# Gallus gallus KIF1A, Uncharacterized protein

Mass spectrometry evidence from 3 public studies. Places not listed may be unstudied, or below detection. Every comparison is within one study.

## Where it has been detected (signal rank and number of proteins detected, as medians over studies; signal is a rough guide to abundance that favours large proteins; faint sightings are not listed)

brain [no. 2000 of 6300 (1 study)]
midbrain [no. 2600 of 5800 (1 study)]
chondrogenic micromass culture [no. 3400 of 5900 (1 study)]

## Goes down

chondrogenic micromass cultures from chicken embryonic limb bud chondroprogenitor cells; day 15 vs day 1 of chondrogenic culture: 1.7x (n=3)
chondrogenic micromass cultures from chicken embryonic limb bud chondroprogenitor cells; day 6 vs day 1 of chondrogenic culture: 1.6x (n=3)